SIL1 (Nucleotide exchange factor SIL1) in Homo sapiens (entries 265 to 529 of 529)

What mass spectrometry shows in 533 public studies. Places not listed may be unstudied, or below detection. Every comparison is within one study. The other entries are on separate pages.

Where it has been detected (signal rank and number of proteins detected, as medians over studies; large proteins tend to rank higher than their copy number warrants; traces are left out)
  Ishikawa cells  rank 4000 of 6800 (1 study)
  IGROV1 cells  rank 3500 of 5200 (1 study)
  HFFF2 cells (Homo sapiens with Human betaherpesvirus 5)  rank 4000 of 6800 (1 study)
  pleura  rank 3600 of 5500 (1 study)
  cultured breast cell line  rank 4000 of 6900 (1 study)
  AMO-1 cells  rank 3500 of 5300 (1 study)
  colon organoids  rank 4200 of 7500 (1 study)
  lymphoma cell lines  rank 4700 of 9100 (1 study)
  OECM-1 cells  rank 4000 of 6700 (1 study)
  SKM-1 cells  rank 3800 of 6000 (1 study)
  jejunal mucosa  rank 4000 of 6400 (1 study)
  HT-29 cells  rank 4500 of 8300 (2 studies, 3200 to 5900)
  T47D cells  rank 3800 of 5700 (4 studies, 2600 to 4600)
  LX-2 cells  rank 4300 of 7300 (2 studies)
  AML cells  rank 3800 of 5700 (1 study)
  blood outgrowth endothelial cells  rank 4600 of 8300 (1 study)
  dermal microvascular endothelial cells  rank 4100 of 6700 (2 studies, 3400 to 4800)
  HEL92.1.7 cells  rank 3800 of 5800 (1 study)
  liver endothelial cells  rank 4600 of 8400 (1 study)
  cerebral organoids  rank 4200 of 6900 (2 studies, 3900 to 4500)
  H441 cells  rank 4400 of 7700 (2 studies, 4000 to 4900)
  HCT116 cells  rank 4300 of 7200 (13 studies, middle half 3900 to 4700)
  Jurkat cells  rank 4500 of 8000 (4 studies, 3200 to 5000)
  left atrium  rank 3700 of 5300 (1 study)
  cancer cell lines  rank 4200 of 6900 (2 studies, 4000 to 4400)
  PSN1 cells  rank 4800 of 8900 (1 study)
  synovial membrane  rank 4200 of 7000 (1 study)
  exocrine pancreas parenchyma  rank 3900 of 5900 (1 study)
  U1 cells (Homo sapiens with Human immunodeficiency virus 1)  rank 4100 of 6400 (1 study)
  CD4+ T cells  rank 4500 of 7700 (1 study)
  adrenal gland  rank 4300 of 6900 (2 studies, 4000 to 4500)
  GP2d cells  rank 4100 of 6200 (1 study)
  SH-SY5Y cells  rank 5000 of 9400 (3 studies, 3900 to 6500)
  SIG-M5 cells  rank 3900 of 5800 (1 study)
  HEK293 cells  rank 4600 of 7900 (12 studies, middle half 4000 to 5000)
  A549 cells (Homo sapiens with Simian adenovirus Y25 with Severe acute respiratory syndrome coronavirus 2)  rank 4200 of 6400 (1 study)
  colon cancer cells  rank 4100 of 6100 (1 study)
  AC16 cells  rank 4200 of 6500 (2 studies, 3800 to 4600)
  iPSC-derived retinal pigment epithelium  rank 4500 of 7600 (1 study)
  head and neck squamous cell carcinoma tumor  rank 5000 of 9200 (1 study)
  PL-21 cells  rank 4000 of 5700 (1 study)
  peripheral blood leukemia cells  rank 4000 of 5800 (1 study)
  22Rv1 cells  rank 4200 of 6300 (4 studies, 2800 to 4500)
  iPSC-derived dopaminergic neurons  rank 5000 of 8800 (1 study)
  KM12C cells  rank 4400 of 6800 (1 study)
  SW1463 cells  rank 5000 of 8600 (1 study)
  IMR-90 cells  rank 4600 of 7500 (1 study)
  TIG-3 cells  rank 4400 of 6700 (1 study)
  breast  rank 4600 of 7300 (1 study)
  embryoid bodies  rank 4600 of 7200 (1 study)
  SK-MEL-147 cells  rank 4800 of 8000 (1 study)
  MelJuSo cells  rank 4400 of 6700 (1 study)
  urothelial cells  rank 4700 of 7500 (1 study)
  metastatic pancreatic ductal adenocarcinoma tumor  rank 4600 of 7000 (1 study)
  prostate cancer organoids  rank 4600 of 7100 (1 study)
  induced pluripotent stem cells  rank 4800 of 7600 (4 studies, 4700 to 5300)
  cardiac endothelial cells  rank 5100 of 8400 (1 study)
  U2OS cells  rank 4900 of 7600 (3 studies, 4500 to 5100)
  Flp-In 293 cells  rank 4900 of 7700 (1 study)
  Huh7 cells (Homo sapiens with Severe acute respiratory syndrome coronavirus 2)  rank 4900 of 7600 (1 study)
  MDA-MB-468 cells  rank 4600 of 6700 (3 studies, 3600 to 5300)
  SW620 cells  rank 5000 of 7900 (1 study)
  kidney endothelial cells  rank 5200 of 8500 (1 study)
  LP-1 cells  rank 5100 of 8100 (1 study)
  D283 Med cells  rank 5500 of 9600 (1 study)
  SNU-C5 cells  rank 5000 of 8000 (1 study)
  AsPC-1 cells  rank 4600 of 6700 (1 study)
  H1299 cells  rank 4900 of 7500 (2 studies, 4800 to 5000)
  U937 cells  rank 4800 of 7300 (1 study)
  urothelial cells (Homo sapiens with BK polyomavirus)  rank 4900 of 7500 (1 study)
  U-87 MG cells  rank 5100 of 7900 (2 studies, 4700 to 5400)
  T-REx-293 cells  rank 5400 of 8900 (1 study)
  SNU-C5 cells (Homo sapiens with Escherichia coli)  rank 5500 of 9100 (1 study)
  PANC-1 cells  rank 5100 of 7800 (3 studies, 1500 to 5200)
  brain endothelial cells  rank 5300 of 8500 (1 study)
  aortic endothelial cells  rank 5400 of 8600 (1 study)
  embryonic stem cells  rank 5600 of 9300 (2 studies, 5400 to 5800)
  NALM-6 cells  rank 5300 of 8100 (1 study)
  EBC-1 cells  rank 4900 of 7100 (1 study)
  OCI-Ly1 cells  rank 5300 of 7900 (1 study)
  lung endothelial cells  rank 5500 of 8500 (1 study)
  HEK293 Flp-In cells  rank 5600 of 8400 (1 study)
  COR-L24 cells  rank 5700 of 8500 (1 study)
  endothelial colony forming cells  rank 5700 of 8300 (1 study)
  lentoid bodies  rank 5800 of 8700 (1 study)

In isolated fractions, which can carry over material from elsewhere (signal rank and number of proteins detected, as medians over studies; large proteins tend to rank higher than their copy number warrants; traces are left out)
  colorectal cancer organoids, culture medium  rank 170 of 3700 (1 study)
  myotubes, culture medium  rank 140 of 2500 (1 study)
  SUIT-2 cells, culture medium  rank 190 of 1900 (1 study)
  HEK293T cells, culture medium  rank 230 of 1600 (1 study)
  JEG-3 cells, extracellular vesicles (Homo sapiens with Zika virus)  rank 270 of 1600 (1 study)
  LoVo cells, culture medium  rank 360 of 2100 (1 study)
  HUVEC, culture medium  rank 470 of 3100 (1 study)
  LNCaP cells, extracellular vesicles  rank 550 of 3800 (1 study)
  JEG-3 cells, extracellular vesicles  rank 370 of 1600 (1 study)
  myeloma plasma cells, cell surface  rank 440 of 2000 (1 study)
  WI-26 fibroblasts, culture medium  rank 470 of 2000 (1 study)
  HEK293T cells, REEP5-positive ER membrane vesicles  rank 800 of 3700 (1 study)
  SW480 cells, culture medium  rank 630 of 2200 (1 study)
  MIA PaCa-2 cells, culture medium  rank 700 of 2500 (1 study)
  ASC52telo cells, extracellular vesicles  rank 970 of 3700 (1 study)
  retinal pigment epithelium, mitochondria-enriched fraction  rank 1000 of 4100 (1 study)
  HBEC34-KT cells, culture medium  rank 1400 of 5000 (1 study)

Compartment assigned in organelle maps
  endoplasmic reticulum  U2OS cells, MRC-5 cells, fibroblasts, liver, HEK293 cells, SGBS adipocytes, THP-1 cells, A549 cells

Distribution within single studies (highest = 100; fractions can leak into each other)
  soft tissue cancer cell lines 100, endometrium cancer cell lines 86, ovary cancer cell lines 80, central nervous system cancer cell lines 79, down to haematopoietic and lymphoid cancer cell lines 37
  BT-549 cells 100, HCC1569 cells 85, MCF7 cells 61, HCC1937 cells 49, down to HCC1954 cells 35
  BT-549 cells 100, HCC1937 cells 81, HCC2157 cells 78, MDA-MB-231 cells 60, down to HCC1599 cells 29
  foreskin fibroblasts 100, embryoid bodies 46, induced pluripotent stem cells 42
  RKO cells 100, HT-29 cells 69, induced pluripotent stem cells 50
  foreskin fibroblasts 100, embryoid bodies 37, embryonic stem cells 34
  foreskin fibroblasts 100, embryoid bodies 45, embryonic stem cells 32
  Kasumi-1 cells 100, ME-1 cells 67, SET-2 cells 63, SKM-1 cells 56, down to ML-2 cells 11
  SH-4 cells 100, RPMI-7951 cells 57, SK-MEL-3 cells 44, G-361 cells 38, down to SK-MEL-1 cells 19
  CCRF-SB cells 100, COG-LL-356h cells 70, BE-13 cells 68, COG-LL-332h cells 61, down to 380 cells 23
  TT cells 100, SU.86.86 cells 76, KYSE-270 cells 56, COR-L24 cells 15
  iPSC-derived endothelial cells 100, HUVEC 61, induced pluripotent stem cells 16
  HuH-6 cells 100, PLC/PRF/5 cells 47, HLF cells 47, HLE cells 43, down to PH5CH hepatocytes 20
  MCF7 cells 100, SK-MEL-2 cells 68, A431 cells 65, LPS141 cells 61, down to K562 cells 21
  PANC-1 cells 100, MIA PaCa-2 cells 35, Panc 10.05 cells 14, AsPC-1 cells 12, down to SW1990 cells 8
  Huh-6 cells 100, PLC/PRF/5 cells 47, HLF cells 46, HLE cells 42, down to PH5CH cells 20
  NCI-H1437 cells culture medium 100, NCI-H1975 cells culture medium 29, NCI-H23 cells culture medium 7
  fractions of HEK293T cells: REEP5-positive ER membrane vesicles 100, microsomes 25, whole 15
  fractions of HEK293T cells: SEC61b-positive ER membrane vesicles 100, microsomes 20, whole 7
  fractions of MDA-MB-231 cells: motile vesicles 100, large extracellular vesicles 50, blebbisomes 44, small extracellular vesicles 18

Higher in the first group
  6 Gy irradiation (48 h) vs untreated, in PBRM1 knockout cells, in human 1BR3-hTERT immortalized fibroblasts: 1.4-fold (n=2)
  bleomycin (60 ug/mL, 72 h) vs DMSO control, in human A549 lung adenocarcinoma cells: 1.5-fold (n=5)
  adrenocortical tumour vs normal adrenal tissue, in adrenal gland tissue from children: 1.6-fold (n=32)
  term vs second trimester gestation, in extracellular vesicles isolated from human amniotic fluid: 3.5-fold (n=6)
  EBV infection (2 days) vs uninfected, in primary B cells isolated from human peripheral blood and cultured: 2-fold (n=3)
  EBV infection (4 days) vs uninfected, in primary B cells isolated from human peripheral blood and cultured: 2.7-fold (n=3)
  EBV infection (7 days) vs uninfected, in primary B cells isolated from human peripheral blood and cultured: 3.1-fold (n=3)
  EBV infection (14 days) vs uninfected, in primary B cells isolated from human peripheral blood and cultured: 4-fold (n=3)
  EBV infection (28 days) vs uninfected, in primary B cells isolated from human peripheral blood and cultured: 4.9-fold (n=3)
  adipogenic differentiation (14 days) vs undifferentiated, in human bone marrow-derived mesenchymal stromal cells expanded in culture: 2.8-fold (n=5)
  20 µM E2 vs untreated, in human BT474 breast cancer cells: 1.7-fold (n=4)
  BT-549 triple-negative breast cancer cells vs non-tumorigenic MCF-10A cells, in human BT-549 breast cancer cells vs human MCF-10A breast epithelial cells: 7.6-fold (n=9)
  ancestral SARS-CoV-2 (7 days) vs UV-inactivated ancestral virus, in human Calu-3 lung adenocarcinoma cells: 1.6-fold (n=3)
  ancestral SARS-CoV-2 (7 days) vs not infected, in human Calu-3 lung adenocarcinoma cells: 1.7-fold (n=3)
  alpha variant SARS-CoV-2 (7 days) vs not infected, in human Calu-3 lung adenocarcinoma cells: 1.7-fold (n=3)
  colorectal cancer tumor vs adjacent normal tissue, in colon tissue from colorectal cancer patients: 1.8-fold (n=45)
  rosiglitazone vs solvent control, in adipocytes differentiated in culture from stromal vascular fraction cells of human subcutaneous adipose tissue: 1.7-fold (n=7)
  embryoid body differentiation vs undifferentiated stem cells, in embryoid bodies differentiated from human HS980 embryonic stem cells vs human HS980 embryonic stem cells: 1.4-fold (n=3)
  5 µM FRB56 vs untreated, in patient-derived GNS166 glioma stem cells cultured as adherent neural stem cell cultures: 1.5-fold (n=4)
  chronic heat stress 39 °C for 4 days vs 37 °C, wild type, in human HEK293T cells: 2.2-fold (n=3)
  chronic heat stress 39 °C for 4 days vs 37 °C, Hsp90β knockout, in human HEK293T cells: 1.5-fold (n=3)
  PRMT6 knockout vs none, both in JMJD5 knockout cells, in human HepG2 cells: 1.6-fold (n=3)
  venetoclax-azacitidine resistant subline vs parental, in human HL-60 acute myeloid leukemia cells: 2-fold (n=4)
  RSL3 vs vehicle (DMSO), in human HT-1080 fibrosarcoma cells: 1.3-fold (n=3)
  PHD2 and GSTP1 double knockout vs control, in human HT29 colorectal cancer cells: 1.7-fold (n=3)
  ionizing radiation-induced senescence vs proliferating cells, in human hTERT RPE-1 retinal pigment epithelial cells: 2.1-fold (n=4)
  Ngn2-induced neurons (18 days) vs hiPSCs, in human hiPSC-derived Ngn2-induced neurons vs human hiPSCs: 16-fold (n=2)
  day 1 vs day 0 of neuronal differentiation, in H9 human embryonic stem cells differentiating into induced neurons by NGN2 induction: 1.4-fold (n=2)
  day 2 vs day 0 of neuronal differentiation, in H9 human embryonic stem cells differentiating into induced neurons by NGN2 induction: 2.1-fold (n=2)
  day 4 vs day 0 of neuronal differentiation, in H9 human embryonic stem cells differentiating into induced neurons by NGN2 induction: 2.2-fold (n=2)
  day 6 vs day 0 of neuronal differentiation, in H9 human embryonic stem cells differentiating into induced neurons by NGN2 induction: 1.9-fold (n=2); this study has 3 more such comparisons
  day 7 of neuronal induction vs undifferentiated iPSCs, in human iPSC-derived cells carrying doxycycline-inducible NGN2, cultured feeder-free: 1.6-fold (n=3)
  day 60 vs day 5 of maturation, cTnC D65A mutant, in human iPSC-derived cardiomyocytes: 6-fold (n=3)
  iPSC-derived endothelial cells (day 21) vs undifferentiated iPSCs, in human iPSC-derived endothelial cells vs human induced pluripotent stem cells: 5.6-fold (n=3)
  day 4 of differentiation vs day 0 iPSCs, in human Ff-I01 iPSCs differentiated into hepatocyte-like cells in 2D culture: 2.3-fold (n=2)
  day 7 of differentiation vs day 0 iPSCs, in human Ff-I01 iPSCs differentiated into hepatocyte-like cells in 2D culture: 3.5-fold (n=3)
  day 9 of differentiation vs day 0 iPSCs, in human Ff-I01 iPSCs differentiated into hepatocyte-like cells in 2D culture: 2.9-fold (n=3)
  day 11 of differentiation vs day 0 iPSCs, in human Ff-I01 iPSCs differentiated into hepatocyte-like cells in 2D culture: 2.8-fold (n=3); this study has 3 more such comparisons
  CDS2 knockout vs control sgRNA, in human K562 leukemia cells: 2.2-fold (n=4)
  ATP6V1E1 knockdown vs non-targeting control, in lysosomes isolated by Lyso-IP from human K562 CRISPRi cells (total lysosomal extract): 1.4-fold (n=3)
  hepatocellular carcinoma tumor vs adjacent non-tumor tissue, in liver tissue from patients with hepatocellular carcinoma: 2.2-fold (n=124)
  hepatocellular carcinoma tumor vs matched adjacent non-tumor tissue, in liver tissue of hepatocellular carcinoma patients: 1.7-fold (n=8)
  bicalutamide-resistant vs parental, in human LNCaP prostate cancer cells grown as 3D organoids in matrix: 1.7-fold (n=4)
  apalutamide-resistant vs parental, in human LNCaP prostate cancer cells grown as 3D organoids in matrix: 1.5-fold (n=4)
  LNCaP prostate cancer cells vs benign RWPE-1 cells, both in MEM, in human LNCaP prostate cancer cells vs human RWPE-1 benign prostate epithelial cells: 2.4-fold (n=3)
  A-83-01 vs no inhibitor, both with TGFb, in human LX2 hepatic stellate cells: 1.5-fold (n=3)
  TGF-β1 (10 days) vs untreated, in human MCF10A cells: 1.5-fold (n=2)
  tamoxifen-resistant (TAMR) cells with 4-hydroxytamoxifen vs parental cells in normal medium, in human MCF7 breast cancer cells: 1.6-fold (n=3)
  palbociclib (7 days) vs DMSO, in serum-containing medium, in human MDA-MB-231 breast cancer cells: 1.3-fold (n=2)
  palbociclib (7 days) vs DMSO, serum-free medium for the last 24 h, in human MDA-MB-231 breast cancer cells: 1.3-fold (n=3)
  CDS2 knockout vs control sgRNA, in human NCI-H2030 lung cancer cells: 1.8-fold (n=4)
  EZH2 inhibitor vs DMSO, in human OCI-Ly18 diffuse large B cell lymphoma cells: 1.6-fold (n=4)
  EZH2 inhibitor vs DMSO, in human OCI-Ly8 diffuse large B cell lymphoma cells: 1.8-fold (n=4)
  sotorasib (5 days) vs DMSO, in human pancreatic ductal adenocarcinoma cells: 1.7-fold (n=3)
  JWJ-01-306 (5 days) vs DMSO, in human pancreatic ductal adenocarcinoma cells: 2-fold (n=3)
  day 59 duct-like organoids vs day 13 pancreatic progenitors, in pancreatic cells differentiated in vitro from human embryonic stem cell line HUES8: 2.2-fold (n=3)
  castration-resistant LNCaP-AI vs hormone-naive LNCaP tumours, in orthotopic tumours from human LNCaP prostate cancer cells grown in the prostate of male nude mice: 2-fold (n=3)
  palbociclib alone (enlarged) vs palbociclib plus Torin1 for 6 days, in human RPE1 cells arrested in G1 with palbociclib: 1.5-fold (n=3)
  PMA-differentiated M0 macrophages vs undifferentiated THP-1 monocytes, in PMA-differentiated human THP-1 macrophages vs human THP-1 cells: 1.9-fold (n=3)
  2% DMSO vs N2B27 medium without DMSO, in human naive pluripotent stem cells differentiated in 2D culture toward trophectoderm: 2.6-fold
  CPSF6 knockdown vs non-silencing control, both at 37 °C, in human U-2 OS osteosarcoma cells: 2.2-fold (n=4)
  CPSF6 knockdown vs non-silencing control, both at 32 °C, in human U-2 OS osteosarcoma cells: 1.7-fold (n=4)
  CPSF6 knockdown vs non-silencing control, both at 39 °C, in human U-2 OS osteosarcoma cells: 2.5-fold (n=4)
  TBXT-inhibiting DARPin D4 vs control DARPin E3_5, both with non-targeting sgRNA, in human UM-Chor1 chordoma cells expressing Cas9: 1.6-fold (n=3)
  1 nM R1881 for 28 h vs DMSO, in human VCaP prostate cancer cells after 2 days in hormone-deprived medium: 1.7-fold (n=3)
  TA shRNA knockdown vs no knockdown, both with doxycycline for 9 days, in human WaGa Merkel cell carcinoma cells: 2.2-fold (n=3)
  etoposide-resistant WERI-ETOR vs parental WERI-RB1, in human WERI-RB1 retinoblastoma cells: 2.1-fold (n=5)
  GRASP55 knockout vs wild type, in secreted proteins in culture medium of human WI-26 fibroblasts: 2.2-fold (n=4)

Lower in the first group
  22Rv1 prostate cancer cells vs benign RWPE-1 cells, both in MEM, in human 22Rv1 prostate cancer cells vs human RWPE-1 benign prostate epithelial cells: 2-fold (n=3)
  CR-1-31-B (10 nM, 36 h) vs DMSO, in human A375 melanoma cells: 2.2-fold (n=4)
  CR-1-31-B (10 nM, 36 h) vs DMSO, in BRAF-inhibitor-resistant human A375R melanoma cells selected with PLX4032: 2.5-fold (n=4)
  PR8 wild-type influenza A virus infection vs mock, in human A549 cells: quantified only in mock (n=6)
  influenza A virus infection (18 h) vs mock, in human A549 cells: 1.9-fold (n=3)
  tubercidin vs DMSO, SARS-CoV infected, in human A549-ACE2 cells: 1.9-fold (n=4)
  tubercidin vs DMSO, SARS-CoV-2 infected, in human A549-ACE2 cells: 1.6-fold (n=4)
  SARS-CoV-2 infection (24 h) vs uninfected, in human A549-ACE2 cells: 1.4-fold (n=2)
  LPS (24 h) vs untreated, in differentiated polarized monolayers of human ARPE-19 cells: 1.4-fold (n=3)
  SARS-CoV-2 infection (24 h) vs mock, in human Calu-3 cells: 1.6-fold (n=3)
  subarachnoid hemorrhage vs control, in cerebrospinal fluid from human patients: 1.7-fold (n=4)
  polychromatophilic stage vs late basophilic stage, in FACS-sorted erythroid cells from in vitro differentiation of human CD34+ hematopoietic stem and progenitor cells: 1.8-fold (n=4)
  chloroquine vs untreated, both DDI2 knockout, in human Hap1 cells: 1.7-fold (n=2)
  HA-tagged Orf9b expression vs mock, in wild-type cells, in human HEK293 cells grown on galactose medium: quantified only in WT mock (n=4)
  hypoxia (1% O2, 1 week) vs normoxia (21% O2), in human HEK293 wild-type cells: 1.8-fold (n=3)
  doxycycline-induced AFG3L2 E408Q vs uninduced (DMSO), in human HEK cells with inducible His-tagged AFG3L2: 1.6-fold (n=5)
  doxycycline-induced SPG7 E409Q vs uninduced (DMSO), in human HEK cells with inducible His-tagged SPG7: 2-fold (n=5)
  MLN4924 (2 µM, 24 h) vs DMSO, in human HEK293T cells: 1.6-fold (n=3)
  10 µM tebufenpyrad vs DMSO solvent control, 24 h, in culture medium of differentiated human HepaRG cells: 3.7-fold (n=3)
  serum-free substitute vs fetal bovine serum at seeding, 2 weeks culture, in 3D spheroids of primary human hepatocytes: 1.6-fold (n=4)
  MVA infection (4 h) vs mock-infected, in human HFFF-TERT telomerase-immortalised foreskin fibroblasts: 2.2-fold (n=2)
  MVA infection (8 h) vs mock-infected, in human HFFF-TERT telomerase-immortalised foreskin fibroblasts: 2.3-fold (n=2)
  MVA infection (12 h) vs mock-infected, in human HFFF-TERT telomerase-immortalised foreskin fibroblasts: 2.6-fold (n=2)
  MVA infection (18 h) vs mock-infected, in human HFFF-TERT telomerase-immortalised foreskin fibroblasts: 2.4-fold (n=2)
  MVA infection with cytosine arabinoside (18 h) vs mock-infected, in human HFFF-TERT telomerase-immortalised foreskin fibroblasts: 2.1-fold (n=2)
  LYN knockout vs wild type, in secreted proteins in serum-free conditioned medium of human HS-5 bone marrow stromal cells: quantified only in LYN WT (n=3)
  day 7 vs day 0 of differentiation, in human imBMEP-A immortalized bone marrow erythroid progenitor cells: 2.4-fold (n=8)
  iPSC 201B7 vs parental dermal fibroblasts, in human induced pluripotent stem cells 201B7 vs human dermal fibroblasts HDF1388 in culture: 2.9-fold (n=3)
  PUM2 siRNA vs non-targeting siRNA, in human KGN granulosa tumor cells: 1.5-fold (n=3)
  differentiation day 1 (24 h) vs proliferating myoblasts (day -1), in immortalized human KM155C25 skeletal muscle satellite cells: 1.3-fold (n=3)
  long-term estrogen-deprived (LTED) vs parental, both serum-starved and unstimulated, in human MCF7 breast cancer cells: 1.8-fold (n=3)
  long-term estrogen-deprived (LTED) cells in their own estrogen-free medium vs parental cells in normal medium, in human MCF7 breast cancer cells: 1.9-fold (n=3)
  long-term estrogen deprivation vs parental regular medium, in human MCF7 breast cancer cells: 1.8-fold (n=3)
  palbociclib (7 days) vs DMSO, in serum-free culture medium of human MDA-MB-231 breast cancer cells: 1.3-fold (n=3)
  100 nM crenolanib vs DMSO control, in human MOLM-14 acute myeloid leukemia cells: 1.4-fold (n=3)
  crenolanib plus HPI-1 combination vs DMSO control, in human MOLM-14 acute myeloid leukemia cells: 1.9-fold (n=3)
  IGF1 supplementation vs none, day 10 of differentiation, in primary human myotubes differentiated in culture from skeletal muscle myoblasts in serum-free medium: 1.9-fold (n=4)
  DOT1L inhibitor vs DMSO, in human OCI-Ly8 diffuse large B cell lymphoma cells: 1.8-fold (n=4)
  PC3 prostate cancer cells vs benign RWPE-1 cells, both in MEM, in human PC3 prostate cancer cells vs human RWPE-1 benign prostate epithelial cells: quantified only in RWPE-1 MEM (n=3)
  STAU1 knockdown vs control, in human RD embryonal rhabdomyosarcoma cells: 1.7-fold (n=3)
  CTCF degradation by IAA (12 h) vs untreated, in human SEM B-cell acute lymphoblastic leukemia cells carrying an auxin-inducible degron on CTCF: 1.4-fold (n=3)
  CTCF degradation by IAA (24 h) vs untreated, in human SEM B-cell acute lymphoblastic leukemia cells carrying an auxin-inducible degron on CTCF: 1.4-fold (n=3)
  MZ1-resistant vs parental, in human SUM159 breast cancer cells: 1.9-fold (n=4)
  MVA infection (4 h) vs mock-infected (4 h), in PMA-differentiated human THP-1 macrophages: 1.6-fold (n=2)
  MVA infection (12 h) vs mock-infected (12 h), in PMA-differentiated human THP-1 macrophages: 1.9-fold (n=2)
  MVA infection with cytosine arabinoside (12 h) vs mock-infected (12 h), in PMA-differentiated human THP-1 macrophages: 1.9-fold (n=2)
  DON vs untreated, in human U1 promonocytic cells latently infected with HIV-1: 1.7-fold (n=3)
  DON plus prostratin vs untreated, in human U1 promonocytic cells latently infected with HIV-1: 1.7-fold (n=3)
  oscillatory shear stress vs static, in human umbilical vein endothelial cells (HUVEC) cultured under flow or static conditions: 1.6-fold (n=4)

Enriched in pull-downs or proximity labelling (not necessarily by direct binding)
  PARP10 pull-down vs control pull-down, in His-PARP10 pull-downs from human HCT116 cell lysate: 2.1-fold (n=4)
  ubiquitin pull-down vs empty beads, in Strep-Tactin pull-downs from human HEK293T cell lysate: quantified only in ubiquitin (n=3)
  GPER1-APEX2 proximity labelling vs APEX2-NES control, in streptavidin pull-downs of biotinylated proteins from human HEK293T cells transiently expressing APEX2 fusion proteins: 19-fold (n=3)
  GPER1-APEX2 with estradiol vs APEX2-NES control, in streptavidin pull-downs of biotinylated proteins from human HEK293T cells transiently expressing APEX2 fusion proteins: 22-fold (n=3)
  EMC1-myc (Bpa variants) pull-down vs empty vector control, in anti-myc pull-downs from human HEK293T cells: 9.6-fold (n=4)
  IFNAR1-TurboID vs Lyn11-GFP-TurboID, both with IFN-α2 for 20 min, in streptavidin pull-downs of biotinylated proteins from human MRC-5/hTERT lung fibroblasts expressing TurboID fusions: quantified only in IFNAR1 20 min (n=3)
  IFNAR1-TurboID vs Lyn11-GFP-TurboID, both with IFN-α2 for 60 min, in streptavidin pull-downs of biotinylated proteins from human MRC-5/hTERT lung fibroblasts expressing TurboID fusions: quantified only in IFNAR1 60 min (n=3)
  HILPDA-TurboID pull-down vs NES-TurboID pull-down, in streptavidin pull-downs from human RCC4 clear cell renal carcinoma cells expressing TurboID fusions: quantified only in HILPDA bait (n=2)

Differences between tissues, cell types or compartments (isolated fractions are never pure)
  cancer-associated fibroblasts vs cancer cell lines, in Homo sapiens: 3.3-fold higher (n=3)
  supermeres vs extracellular vesicle pellet, 2D culture, in conditioned medium of human DiFi colorectal cancer cells: quantified only in Supermere 2D (n=3)
  fibroblasts vs iPSCs, in Homo sapiens: 2.4-fold higher (n=3)
  foreskin fibroblasts vs H9 embryonic stem cells, in Homo sapiens: 2.9-fold higher (n=3)
  foreskin fibroblasts vs HS980 embryonic stem cells, in Homo sapiens: 3.2-fold higher (n=3)
  immortalized HCMEC/D3 cells vs primary HBMVEC, in Homo sapiens: 1.7-fold lower (n=3)
  microsomes vs cell lysate, in human HEK293T cells expressing cleavable epitope-tagged REEP5: 1.6-fold higher (n=3)
  HepG2 cells vs PH5CH hepatocytes, in Homo sapiens: 1.7-fold higher (n=3)
  HLE cells vs PH5CH hepatocytes, in Homo sapiens: 2.1-fold higher (n=3)
  HT-29 cells vs iPSCs, in Homo sapiens: 1.4-fold higher (n=3)
  HUVECs vs iPSCs, in Homo sapiens: 3.9-fold higher (n=3)
  KURAMOCHI vs CAOV3 cells, in Homo sapiens: 1.8-fold lower (n=6)
  liver sinusoidal endothelial cells vs hepatocytes, in Homo sapiens: 5.2-fold lower (n=3)
  MoVes vs small EVs, in extracellular vesicles from human MDA-MB-231 breast cancer cells: 5.7-fold higher (n=3)
  islets vs exocrine tissue, non-pregnant, in Homo sapiens: 2.3-fold higher (n=6)
  RKO cells vs iPSCs, in Homo sapiens: 2-fold higher (n=3)

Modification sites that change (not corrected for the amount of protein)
  S147 phosphorylation (Q9H173): 2 µM rosiglitazone vs solvent control, in differentiated human SGBS adipocytes at day 12: 3.9-fold higher (n=4)